Title: Protein composition of abundant-protein-depleted blood plasma from healthy human donors

Blood plasma was taken from healthy adult blood donors with no history of cardiovascular disease, who served as the reference group in a study of dilated cardiomyopathy. Before analysis, the plasma was passed over an affinity resin that removes the 14 most abundant plasma proteins, including albumin and most immunoglobulins, to expose less abundant proteins to mass spectrometry.

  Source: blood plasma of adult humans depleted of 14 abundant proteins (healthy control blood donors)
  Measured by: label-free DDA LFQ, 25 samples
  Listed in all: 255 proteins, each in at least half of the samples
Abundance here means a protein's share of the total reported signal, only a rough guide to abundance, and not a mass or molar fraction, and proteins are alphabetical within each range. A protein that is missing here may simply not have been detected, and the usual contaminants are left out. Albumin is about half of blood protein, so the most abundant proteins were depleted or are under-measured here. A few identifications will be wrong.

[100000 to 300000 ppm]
Apolipoprotein A-I (APOA1).

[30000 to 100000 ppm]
Albumin (ALB); Apolipoprotein A-II (APOA2); Complement C3 (C3); Hemopexin (HPX); Alpha-1-antichymotrypsin (SERPINA3); Transthyretin (TTR).

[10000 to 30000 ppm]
Alpha-1B-glycoprotein (A1BG); Alpha-2-HS-glycoprotein (AHSG); Apolipoprotein A-IV (APOA4); Apolipoprotein B-100 (APOB); Apolipoprotein C-III (APOC3); Beta-2-glycoprotein 1 (APOH); Complement C4-A (C4A); Complement factor B (CFB); Clusterin (CLU); Ceruloplasmin (CP); Vitamin D-binding protein (GC); Inter-alpha-trypsin inhibitor heavy chain H2 (ITIH2); Inter-alpha-trypsin inhibitor heavy chain H4 (ITIH4); Kininogen-1 (KNG1); Antithrombin-III (SERPINC1); Plasma protease C1 inhibitor (SERPING1); Vitronectin (VTN).

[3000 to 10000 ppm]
Afamin (AFM); Angiotensinogen (AGT); Serum amyloid P-component (APCS); Apolipoprotein C-I (APOC1); Apolipoprotein C-II (APOC2); Apolipoprotein D (APOD); Apolipoprotein E (APOE); Zinc-alpha-2-glycoprotein (AZGP1); Complement C1q subcomponent subunit A (C1QA); Complement C1q subcomponent subunit B (C1QB); Complement C1q subcomponent subunit C (C1QC); Complement C4-B (C4B); C4b-binding protein alpha chain (C4BPA); Complement C5 (C5); Complement component C9 (C9); Complement factor H (CFH); Carboxypeptidase N subunit 2 (CPN2); Prothrombin (F2); Fibronectin (FN1); Gelsolin (GSN); Histidine-rich glycoprotein (HRG); Inter-alpha-trypsin inhibitor heavy chain H1 (ITIH1); Leucine-rich alpha-2-glycoprotein (LRG1); Plasminogen (PLG); Serum paraoxonase/arylesterase 1 (PON1); Retinol-binding protein 4 (RBP4); Serum amyloid A-4 protein (SAA4); Alpha-1-antitrypsin (SERPINA1); Corticosteroid-binding globulin (SERPINA6).
Heparin cofactor 2 (SERPIND1); Alpha-2-antiplasmin (SERPINF2); Vasorin (VASN).

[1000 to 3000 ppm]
Protein AMBP (AMBP); Apolipoprotein M (APOM); Complement C1r subcomponent (C1R); Complement C1s subcomponent (C1S); Complement C2 (C2); Complement component C6 (C6); Complement component C7 (C7); Complement component C8 alpha chain (C8A); Complement component C8 beta chain (C8B); Complement component C8 gamma chain (C8G); Complement factor H-related protein 1 (CFHR1); Complement factor I (CFI); Tetranectin (CLEC3B); Alpha-enolase (ENO1).
Coagulation factor XII (F12); Ficolin-3 (FCN3); Insulin-like growth factor-binding protein complex acid labile subunit (IGFALS); Immunoglobulin heavy constant alpha 1 (IGHA1); Immunoglobulin heavy constant gamma 1 (IGHG1); Immunoglobulin kappa constant (IGKC); Inter-alpha-trypsin inhibitor heavy chain H3 (ITIH3); Plasma kallikrein (KLKB1); Lumican (LUM); N-acetylmuramoyl-L-alanine amidase (PGLYRP2); Vitamin K-dependent protein S (PROS1); Kallistatin (SERPINA4); Thyroxine-binding globulin (SERPINA7); Pigment epithelium-derived factor (SERPINF1).

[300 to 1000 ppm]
Alpha-2-macroglobulin (A2M); Adiponectin (ADIPOQ); Apolipoprotein C-IV (APOC4); Apolipoprotein F (APOF); Apolipoprotein L1 (APOL1); ATP synthase F(1) complex subunit beta, mitochondrial (ATP5F1B); Attractin (ATRN); Cholinesterase (BCHE).
Biotinidase (BTD); C4b-binding protein beta chain (C4BPB); Carbonic anhydrase 1 (CA1); Beta-Ala-His dipeptidase (CNDP1); Carboxypeptidase B2 (CPB2); Carboxypeptidase N catalytic chain (CPN1); Extracellular matrix protein 1 (ECM1); Coagulation factor X (F10).
Coagulation factor XI (F11); Coagulation factor XIII A chain (F13A1); Coagulation factor XIII B chain (F13B); Coagulation factor IX (F9); Fibulin-1 (FBLN1); Fetuin-B (FETUB); Fibrinogen alpha chain (FGA); Gamma-glutamyl hydrolase (GGH).
Glutamate dehydrogenase 1, mitochondrial (GLUD1); Phosphatidylinositol-glycan-specific phospholipase D (GPLD1); Glutathione peroxidase 3 (GPX3); Factor VII-activating protease (HABP2); Hemoglobin subunit beta (HBB/HBD); Hepatocyte growth factor activator serine protease (HGFAC); Haptoglobin (HP); Insulin-like growth factor-binding protein 3 (IGFBP3).
Immunoglobulin lambda constant 3 (IGLC3/IGLC2/IGLC6/…); Phosphatidylcholine-sterol acyltransferase (LCAT); Galectin-3-binding protein (LGALS3BP); Alpha-1-acid glycoprotein 1 (ORM1); Platelet basic protein (PPBP); Selenoprotein P (SELENOP); Protein Z-dependent protease inhibitor (SERPINA10); Plasma serine protease inhibitor (SERPINA5).
Serotransferrin (TF).

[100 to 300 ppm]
Actin, cytoplasmic 2 (ACTG1/ACTB); Adipocyte plasma membrane-associated protein (APMAP); Beta-2-microglobulin (B2M); Complement C1r subcomponent-like protein (C1RL); Carbonic anhydrase 2 (CA2); Monocyte differentiation antigen CD14 (CD14); CD44 antigen (CD44); Cadherin-5 (CDH5); Complement factor D (CFD); Complement factor H-related protein 4 (CFHR4); Cartilage oligomeric matrix protein (COMP); C-reactive protein (CRP); Dopamine beta-hydroxylase (DBH); Coagulation factor V (F5).
IgGFc-binding protein (FCGBP); Ficolin-2 (FCN2); Fibrinogen beta chain (FGB); Fibrinogen gamma chain (FGG); Platelet glycoprotein Ib alpha chain (GP1BA); Hemoglobin subunit alpha (HBA1); Peroxisomal multifunctional enzyme type 2 (HSD17B4); Immunoglobulin heavy constant gamma 2 (IGHG2); Immunoglobulin heavy constant mu (IGHM); Immunoglobulin kappa variable 2-29 (IGKV2-29/IGKV2D-26/IGKV2D-29/…); Lipopolysaccharide-binding protein (LBP); Plastin-2 (LCP1); Lymphatic vessel endothelial hyaluronic acid receptor 1 (LYVE1); Lysozyme C (LYZ).
Mannan-binding lectin serine protease 1 (MASP1); Mannan-binding lectin serine protease 2 (MASP2); Mannose-binding protein C (MBL2); Hepatocyte growth factor-like protein (MST1); Alpha-1-acid glycoprotein 2 (ORM2); Prenylcysteine oxidase 1 (PCYOX1); Platelet factor 4 (PF4/PF4V1); Peptidase inhibitor 16 (PI16); Phospholipid transfer protein (PLTP); Peroxiredoxin-2 (PRDX2); Proteoglycan 4 (PRG4); Vitamin K-dependent protein C (PROC); Vitamin K-dependent protein Z (PROZ); Prostaglandin-H2 D-isomerase (PTGDS).
Pregnancy zone protein (PZP); Sulfhydryl oxidase 1 (QSOX1); Protein S100-A9 (S100A9); L-selectin (SELL); Sex hormone-binding globulin (SHBG); Transferrin receptor protein 1 (TFRC); Thrombospondin-1 (THBS1); Tenascin-X (TNXB/TNXA); von Willebrand factor (VWF).

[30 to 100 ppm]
A disintegrin and metalloproteinase with thrombospondin motifs 13 (ADAMTS13); Fructose-bisphosphate aldolase B (ALDOB); Aminopeptidase N (ANPEP); Amine oxidase [copper-containing] 3 (AOC3); Flavin reductase (NADPH) (BLVRB); Catalase (CAT); CD5 antigen-like (CD5L); Cadherin-1 (CDH1); Complement factor H-related protein 5 (CFHR5); Neural cell adhesion molecule L1-like protein (CHL1); Collagen alpha-1(XVIII) chain (COL18A1); Collectin-10 (COLEC10); Collectin-11 (COLEC11); Cartilage acidic protein 1 (CRTAC1); Di-N-acetylchitobiase (CTBS); Cathepsin D (CTSD); Neutrophil defensin 3 (DEFA3/DEFA1); Dipeptidyl peptidase 4 (DPP4); Desmoplakin (DSP); Coagulation factor VII (F7).
Glyceraldehyde-3-phosphate dehydrogenase (GAPDH); Endoplasmic reticulum chaperone BiP (HSPA5); Heat shock cognate 71 kDa protein (HSPA8/HSPA2/HSPA1L); Intercellular adhesion molecule 1 (ICAM1); Intercellular adhesion molecule 2 (ICAM2); Immunoglobulin heavy variable 3-7 (IGHV3-7/IGHV3-21/IGHV3-48/…); Interleukin-1 receptor accessory protein (IL1RAP); L-lactate dehydrogenase B chain (LDHB); Apolipoprotein(a) (LPA); Mannosyl-oligosaccharide 1,2-alpha-mannosidase IA (MAN1A1); Cell surface glycoprotein MUC18 (MCAM); Protein MENT (MENT); Multiple inositol polyphosphate phosphatase 1 (MINPP1); Neural cell adhesion molecule 1 (NCAM1); Out at first protein homolog (OAF); Procollagen C-endopeptidase enhancer 1 (PCOLCE); Xaa-Pro dipeptidase (PEPD); Platelet-activating factor acetylhydrolase (PLA2G7); Plexin domain-containing protein 2 (PLXDC2); Serum paraoxonase/lactonase 3 (PON3).
Endothelial protein C receptor (PROCR); Receptor-type tyrosine-protein phosphatase eta (PTPRJ); Protein S100-A8 (S100A8); Serum amyloid A-1 protein (SAA1); Extracellular superoxide dismutase [Cu-Zn] (SOD3); Secreted phosphoprotein 24 (SPP2); Transforming growth factor-beta-induced protein ig-h3 (TGFBI); Ubiquitin-ribosomal protein eL40 fusion protein (UBA52/RPS27A/UBB/…); Vascular cell adhesion protein 1 (VCAM1); Pantetheinase (VNN1).

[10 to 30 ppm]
Fructose-bisphosphate aldolase A (ALDOA); Angiopoietin-related protein 3 (ANGPTL3); Complement component C1q receptor (CD93/PCSK1N); Desmoglein-2 (DSG2); Low affinity immunoglobulin gamma Fc region receptor III-A (FCGR3A/FCGR3B); Ferritin light chain (FTL); Glutathione S-transferase omega-1 (GSTO1); Endoplasmin (HSP90B1); Insulin-like growth factor-binding protein 2 (IGFBP2); Insulin-like growth factor-binding protein 6 (IGFBP6); Immunoglobulin J chain (JCHAIN); L-lactate dehydrogenase A chain (LDHA); Leukocyte immunoglobulin-like receptor subfamily A member 3 (LILRA3); 72 kDa type IV collagenase (MMP2); Proprotein convertase subtilisin/kexin type 9 (PCSK9); Receptor-type tyrosine-protein phosphatase gamma (PTPRG); Band 3 anion transport protein (SLC4A1); Metalloproteinase inhibitor 1 (TIMP1).
Tenascin (TNC); DNA repair protein XRCC4 (XRCC4).

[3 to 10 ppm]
Fumarylacetoacetase (FAH); Matrix metalloproteinase-9 (MMP9); Pyruvate kinase PKM (PKM/PKLR); Proteasome subunit alpha type-1 (PSMA1); Serpin A11 (SERPINA11); Vinculin (VCL).

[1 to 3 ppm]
Integrin alpha-IIb (ITGA2B); 14-3-3 protein zeta/delta (YWHAZ).

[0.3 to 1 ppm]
Lactotransferrin (LTF).

Apolipoproteins, hemopexin, complement C3, transthyretin and protease inhibitors of the serpin family lead the list, as expected for plasma after abundant-protein removal. Albumin still ranks among the top proteins because depletion is never complete, so its position reflects the leftover after depletion and not its true plasma level. Values are each protein's share of the total protein signal in the depleted sample, not plasma concentrations.